**Drosophila melanogaster Brahma associated protein 111kD (Bap111)**

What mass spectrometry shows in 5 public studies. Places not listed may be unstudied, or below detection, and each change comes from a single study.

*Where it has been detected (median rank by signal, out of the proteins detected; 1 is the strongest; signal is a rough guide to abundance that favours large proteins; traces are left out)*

* embryo  rank 1100 of 1600 (1 study)

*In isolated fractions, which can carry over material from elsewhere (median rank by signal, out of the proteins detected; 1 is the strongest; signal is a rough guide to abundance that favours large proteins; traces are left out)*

* embryo, nucleus  rank 480 of 3600 (1 study)
* Kc167 cells, nucleus  rank 660 of 3600 (1 study)

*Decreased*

* P. entomophila infection (16 h) vs uninfected — dissected guts of adult female Drosophila melanogaster — 1.5× (n=5)

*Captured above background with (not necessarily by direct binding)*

* NTAP-Ph pull-down vs mock pull-down — anti-protein A pull-downs from cryo-milled Drosophila melanogaster embryos — 2.9× (n=3)